## ssr4 Translocon-associated protein subunit delta in Danio rerio

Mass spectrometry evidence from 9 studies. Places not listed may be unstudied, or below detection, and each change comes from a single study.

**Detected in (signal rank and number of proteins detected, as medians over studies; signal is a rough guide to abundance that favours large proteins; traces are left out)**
- liver — #130 of 5200 (1 study)
- endothelial cells — #220 of 2000 (1 study)
- PAC2 cells — #440 of 6400 (1 study)
- larval trunk — #420 of 5700 (1 study)
- larva — #950 of 3700 (2 studies, 500 to 1400)
- eye — #1400 of 2700 (1 study)
- atrium — #2200 of 5300 (1 study)
- ventricle — #2400 of 5000 (1 study)
- sperm — #2900 of 4700 (1 study)